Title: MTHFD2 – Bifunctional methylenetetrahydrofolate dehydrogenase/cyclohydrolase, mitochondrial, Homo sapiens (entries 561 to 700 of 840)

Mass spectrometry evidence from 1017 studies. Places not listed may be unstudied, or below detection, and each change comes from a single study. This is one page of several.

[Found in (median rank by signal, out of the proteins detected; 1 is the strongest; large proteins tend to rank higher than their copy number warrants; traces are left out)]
mesangial cells: #4400 of 6800 (1 study)
LM2 cells: #4800 of 7400 (1 study)
head and neck squamous cell carcinoma tumor: #5600 of 9200 (1 study)
retinal pigment epithelium: #5000 of 7100 (1 study)
TT cells: #5400 of 8100 (1 study)
iPSC-derived retinal pigment epithelium: #5200 of 7600 (1 study)

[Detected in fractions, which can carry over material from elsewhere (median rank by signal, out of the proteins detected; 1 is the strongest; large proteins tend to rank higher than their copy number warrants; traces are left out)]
HAP1 cells, mitochondria: #87 of 2700 (1 study)
HEK293T cells, mitochondria: #110 of 2800 (3 studies, 70 to 140)
K562 cells, mitochondria: #120 of 3100 (1 study)
HD-MB03 cells, nucleus: #150 of 2200 (1 study)
HCT116 cells, mitochondria: #100 of 1000 (1 study)
U2OS cells, mitochondrial membranes: #210 of 3600 (1 study)
fibroblasts, mitochondria: #190 of 2300 (1 study)
K562 cells, mitochondria soluble fraction: #200 of 2200 (1 study)
HEK293 cells, mitochondria: #250 of 2900 (7 studies, 76 to 570)
U2OS cells, mitochondria: #250 of 2100 (1 study)
HEK293 cells, nucleoplasm: #390 of 3700 (2 studies, 290 to 500)
SH-SY5Y cells, mitochondria: #370 of 3000 (1 study)
HCT116 cells, nucleus: #450 of 4100 (2 studies, 410 to 490)
HEK293F cells, microsomes: #420 of 3500 (1 study)
fibroblasts, organelles: #680 of 6700 (1 study)
fibroblasts, organelles (Homo sapiens with Murine respirovirus): #700 of 6700 (1 study)
HEK293F cells, cytoplasm: #730 of 5700 (1 study)
U2OS cells, mitochondria-enriched membranes: #610 of 3900 (1 study)
PC-3 cells, membranes: #760 of 4600 (1 study)
HEK293T cells, lysosomes: #590 of 2600 (1 study)
BLaER1 cells, chromatin: #810 of 4800 (1 study)
AMO-1 cells, cell surface: #620 of 2600 (3 studies, 590 to 850)
glioblastoma cells, mitochondria-associated membranes: #1000 of 7500 (1 study)
fibroblasts, nucleus: #1000 of 6600 (1 study)
HEK293T cells, microsomes: #930 of 5600 (1 study)
HCT116 cells, cytoplasm: #740 of 3200 (1 study)
fibroblasts, nucleus (Homo sapiens with Murine respirovirus): #1100 of 6600 (1 study)
K562 cells, lysosomes: #830 of 3700 (1 study)
induced pluripotent stem cells, mitochondria-enriched membranes: #790 of 3300 (1 study)
iPSC-derived cardiac fibroblast matrix, decellularized extracellular matrix: #1100 of 5700 (1 study)
T128 cells, cell surface: #770 of 2800 (1 study)
K562 cells, NP-40-soluble fraction: #1100 of 5400 (1 study)
HEK293 cells, soluble fraction: #1000 of 4200 (1 study)
LAPC-4 cells, extracellular vesicles: #1200 of 5600 (1 study)
NCCIT cells, membranes: #940 of 3400 (1 study)
iPSC-derived cortical neurons, insoluble fraction: #920 of 3200 (1 study)
IMR-90 cells, soluble fraction: #1400 of 7100 (1 study)
Huh7 cells, cytoplasm: #1400 of 5700 (1 study)
A549 cells, late endosomes (Homo sapiens with Influenza A virus): #2100 of 7200 (1 study)

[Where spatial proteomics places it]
mitochondrion: U2OS cells, NCI-H1975 cells, NCI-H2009 cells, Flp-In 293 cells, MRC-5 cells, fibroblasts, HFFF2 cells, HEK293 cells, SGBS adipocytes, THP-1 cells, iNeurons, CFBE41o- cells, A549 cells

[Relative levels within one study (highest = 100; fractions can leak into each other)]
bone cancer cell lines 100, haematopoietic and lymphoid cancer cell lines 84, endometrium cancer cell lines 78, lung cancer cell lines 75, down to central nervous system cancer cell lines 35
hCMEC/D3 cells plasma membrane 100, hCMEC/D3 cells crude membranes 89, HBMEC/ciB cells plasma membrane 44, HBMEC/ciB cells crude membranes 36
HCC2157 cells 100, HCC1599 cells 60, SUM185PE cells 57, MDA-MB-453 cells 55, down to MDA-MB-231 cells 37
hepatic stellate cells 100, Kupffer cells 70, liver sinusoidal endothelial cells 40
RKO cells 100, induced pluripotent stem cells 50, HT-29 cells 41
embryonic stem cells 100, foreskin fibroblasts 61, embryoid bodies 47
HL-60 cells 100, SIG-M5 cells 81, HEL92.1.7 cells 80, SET-2 cells 75, down to THP-1 cells 26
SK-MEL-1 cells 100, SH-4 cells 94, SK-MEL-3 cells 90, A375 cells 89, down to RPMI-7951 cells 22
SU.86.86 cells 100, COR-L24 cells 61, KYSE-270 cells 51, TT cells 5
iPSC-derived endothelial cells 100, induced pluripotent stem cells 99, HUVEC 23
Jurkat cells 100, HEK293T cells 65, CAL-33 cells 52, SK-N-AS cells 30
HCT116 cells 100, U2OS cells 94, HEK293T cells 49, RPE1 cells 41
HepG2 cells 100, PLC/PRF/5 cells 68, HuH-6 cells 68, SNU-182 cells 52, down to SNU-387 cells 2
Jurkat cells 100, NCI-H2030 cells 92, SK-MEL-147 cells 86, K562 cells 86, down to NCI-H1975 cells 45
SW1990 cells 100, PANC-1 cells 82, HPAC cells 70, Panc 10.05 cells 70, down to AsPC-1 cells 43
HepG2 cells 100, PLC/PRF/5 cells 68, Huh-6 cells 68, SNU-182 cells 52, down to SNU-387 cells 2
GIN28 cells 100, astrocytes 45, GIN8 cells 29
GIN28 cells membranes 100, astrocytes membranes 72, GIN8 cells membranes 47
PANC-1 cells 100, PANC-1 and stellate cell co-culture 81
CaOV3 cells 100, A2780 cells 79, NIH:OVCAR-3 cells 77, KURAMOCHI cells 56, down to JHOC-5 cells 23
MCF10A cells 100, BT-549 cells 38, MDA-MB-231 cells 1
fractions of HEK293T cells: whole 100, REEP5-positive ER membrane vesicles 36, microsomes 30
fractions of HEK293T cells: whole 100, SEC61b-positive ER membrane vesicles 66, microsomes 54
fractions of MDA-MB-231 cells: motile vesicles 100, blebbisomes 39, large extracellular vesicles 34, small extracellular vesicles 3

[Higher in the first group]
human A375 melanoma cells | CR-1-31-B (10 nM, 36 h) vs DMSO | 3× (n=4)
BRAF-inhibitor-resistant human A375R melanoma cells selected with PLX4032 | CR-1-31-B (10 nM, 36 h) vs DMSO | 1.9× (n=4)
differentiated polarized monolayers of human ARPE-19 cells | LPS (24 h) vs untreated | 2.1× (n=3)
human ASC/TERT1 adipose-derived mesenchymal stem cells carrying an empty vector | osteogenic induction for 14 days vs growth medium (day 0), mock control cells | 2.6× (n=3)
human ASC/TERT1 adipose-derived mesenchymal stem cells carrying a control shRNA vector | osteogenic induction for 14 days vs growth medium (day 0), control shRNA cells | 2.7× (n=3)
primary B cells isolated from human peripheral blood and cultured | EBV infection (2 days) vs uninfected | 6.7× (n=3)
primary B cells isolated from human peripheral blood and cultured | EBV infection (4 days) vs uninfected | 8.9× (n=3)
primary B cells isolated from human peripheral blood and cultured | EBV infection (7 days) vs uninfected | 7× (n=3)
primary B cells isolated from human peripheral blood and cultured | EBV infection (14 days) vs uninfected | 6.7× (n=3)
primary B cells isolated from human peripheral blood and cultured | EBV infection (28 days) vs uninfected | 6.7× (n=3)
human Calu-3 lung adenocarcinoma cells | alpha variant SARS-CoV-2 (7 days) vs not infected | 1.4× (n=3)
human CD4+ T cells isolated from peripheral blood | anti-CD3/CD28 activation (12 h) vs unstimulated | quantified only in CD4 12 h (n=3)
human CD8+ T cells isolated from peripheral blood | anti-CD3/CD28 activation with IL-2 (24 h) vs unstimulated | quantified only in CD8 24 h (n=3)
colon tissue from colorectal cancer patients | colorectal cancer tumor vs adjacent normal tissue | 2.1× (n=45)
colorectal cancer patient-derived organoid cells expanded in culture | interferon gamma (600 ng/ml, 48 h) vs DMSO vehicle control | 1.7× (n=3)
normal human epidermal keratinocytes cultured from neonatal foreskin | Q-VD-OPh vs DMSO vehicle | 1.6× (n=3)
FACS-sorted erythroid cells from in vitro differentiation of human CD34+ hematopoietic stem and progenitor cells | polychromatophilic stage vs late basophilic stage | 2.3× (n=4)
FACS-sorted erythroid cells from in vitro differentiation of human CD34+ hematopoietic stem and progenitor cells | orthochromatic stage vs polychromatophilic stage | 2.8× (n=4)
patient-derived GNS166 glioma stem cells | 5 µM DDI199 (48 h) vs untreated | 2.1× (n=3)
human HEK293 cells | MRPS27 knockout vs wild type | 1.9× (n=4)
mitochondria isolated from human HEK293 cells | GTPBP8 knockout vs wild type | 1.5× (n=3)
human HEK293 wild-type cells | hypoxia (1% O2, 1 week) vs normoxia (21% O2) | 1.7× (n=3)
human HEK293T cells | DMAC1 knockout vs wild type | 1.6× (n=3)
human HEK293T cells | NDUFA8 knockout vs wild type | 1.7× (n=3)
human HEK293T cells | NDUFAF4 knockout vs wild type | 1.6× (n=3)
human HEK293T cells | NDUFB3 knockout vs wild type | 1.6× (n=3); this study has 2 more such comparisons
human HEK293T cells | cysteine-free vs cysteine-containing medium, non-targeting siRNA | 1.8× (n=3)
human Hep3B hepatoma cells with endogenous PNPLA3 (HiBiT-tagged) | PNPLA3-I148M vs wild-type PNPLA3, both treated with oleic acid for 16 h | 1.4× (n=8)
immature hepatocytes (day 16 of differentiation) derived from human embryonic stem cells | HNF4A DNA-binding domain deletion vs wild type, at day 16 | 1.5× (n=4)
human HFF-1 foreskin fibroblasts | HCMV infection (72 h) vs mock, in wild-type cells | 1.7× (n=4)
human HFF-1 foreskin fibroblasts | HCMV infection (48 h) vs mock, in ZAP knockout cells | 2.2× (n=4)
human HFF-1 foreskin fibroblasts | HCMV infection (72 h) vs mock, in ZAP knockout cells | 3.3× (n=4)
human Huh7.5 hepatoma cells transduced with lentivirus | dengue virus 2 infection vs mock, in empty-vector control cells | 1.7× (n=5)
proliferative early-passage human IMR90 lung fibroblasts | serum starvation (0.01% FBS, 1 day) vs complete medium | 2.4× (n=3)
human induced pluripotent stem cells 201B7 vs human dermal fibroblasts HDF1388 in culture | iPSC 201B7 vs parental dermal fibroblasts | 2.8× (n=3)
macrophages differentiated from human induced pluripotent stem cells | IFNγ plus LPS (48 h) vs untreated | 2.9× (n=3)
macrophages differentiated from human induced pluripotent stem cells | IFNγ plus LPS vs IL-4 (48 h) | 2.7× (n=3)
human NGN3-inducible iPSC-derived neurons (NGN3m line) differentiated in culture | day 5 vs day 0 of doxycycline-induced NGN3 differentiation | 1.6× (n=3)
human NGN3-inducible iPSC-derived neurons (NGN3m line) differentiated in culture | day 5 vs day 3 of doxycycline-induced NGN3 differentiation | 2.5× (n=3)
human Ff-I01 iPSCs differentiated into hepatocyte-like cells in 2D culture | day 4 of differentiation vs day 0 iPSCs | 1.6× (n=2)
human jejunal enteroids derived from adult stem cells | apical-out suspension culture vs Matrigel culture, both in differentiation medium for 6 days | 8.8× (n=4)
RNA-crosslinked protein interphase (OOPS) from human KU812 cells | RUNX1 depletion vs control | 1.7× (n=3)
human LNCaP prostate cancer cells vs human RWPE-1 benign prostate epithelial cells | LNCaP prostate cancer cells vs benign RWPE-1 cells, both in MEM | 2× (n=3)
early-stage non-small cell lung cancer tumours | large cell carcinoma vs adenocarcinoma | 1.4× (n=22)
early-stage non-small cell lung cancer tumours | large cell neuroendocrine carcinoma vs adenocarcinoma | 1.8× (n=10)
human LX-2 hepatic stellate cell line lysates | TGF-β1 vs untreated | 1.6× (n=6)
IL-2 expanded human MAIT cells isolated from blood and cultured | stimulation (anti-CD3/CD28, IL-12, IL-18, 18 h) vs IL-2 only | 2.1× (n=4)
human MCF-7 breast cancer cells | Melbourne Medium vs conventional DMEM, both in 2D culture | 1.8× (n=4)
human MIA PaCa-2 pancreatic cancer cells | JPH203 vs untreated | 1.4× (n=3)
human MM.1S multiple myeloma cells | E14 (1 µM, 18 h) vs DMSO | 1.7× (n=4)
in vitro polarized macrophages derived from blood monocytes of healthy donors | M1 polarization (LPS + IFN-gamma) vs M2 polarization (IL-4 + IL-13) | 2× (n=3)
primary human myotubes differentiated in culture from skeletal muscle myoblasts in serum-free medium | day 10 vs day 1 of differentiation, without IGF1 | 3.9× (n=4)
primary human myotubes differentiated in culture from skeletal muscle myoblasts in serum-free medium | day 10 vs day 1 of differentiation, with IGF1 | 7.3× (n=4)
human OMM2.5 uveal melanoma cells expressing Cas9 with a doxycycline-inducible CDS2 sgRNA | doxycycline-induced CDS2 knockout vs DMSO vehicle | 1.8× (n=3)
pancreatic cells differentiated in vitro from human embryonic stem cell line HUES8 | day 59 duct-like organoids vs day 13 pancreatic progenitors | 1.8× (n=3)
laser-microdissected cells from formalin-fixed prostate tissue of a patient with signet ring cell carcinoma | signet ring carcinoma cells vs non-cancerous epithelial cells | 2.9× (n=3)
in vitro differentiated human SGBS adipocytes | 10 µM TBBPA vs DMSO (8 days) | 6.6× (n=4)
in vitro differentiated human SGBS adipocytes | 10 µM TCBPA vs DMSO (8 days) | 7× (n=4)
human SH-SY5Y neuroblastoma cells infected with Trypanosoma cruzi | ST8Sia2 siRNA silencing vs transfection reagent alone, both infected with T. cruzi | 1.6× (n=3)
in vitro stimulated primary human T cells | chronic vs acute stimulation at day 6 | 1.7× (n=3)
in vitro stimulated primary human T cells | chronic vs acute stimulation at day 8 | 2.1× (n=3)
PMA-differentiated human THP-1 macrophages | heat-inactivated MVA (12 h) vs mock-infected (12 h) | 1.3× (n=2)
PMA-differentiated human THP-1 macrophages | M1-like polarization (IFN-gamma + LPS) vs M0 macrophages | 2× (n=3)
human TIG-3 diploid fibroblasts | c-Myc transformed vs hTERT/SV40 immortalized | 1.5× (n=4)
small extracellular vesicles from human triple-negative breast cancer cells | chloroquine vs untreated | 1.3× (n=3)
human U-2 OS osteosarcoma cells | 32 °C vs 37 °C in non-silencing control cells | 1.5× (n=4)
chromatin fraction of human U2OS cells | H2O2 (20 min) vs untreated | 1.9× (n=4)
chromatin fraction of human U2OS cells | H2O2 (60 min) vs untreated | 3× (n=4)
human VL-17A cells (HepG2 derivative overexpressing alcohol dehydrogenase and CYP2E1) | 100 mM ethanol for 48 h vs untreated | 1.8× (n=5)
human WI-38 fibroblasts made senescent by etoposide treatment | RAD23B siRNA vs non-targeting control siRNA, in etoposide-induced senescent cells | 1.5× (n=4)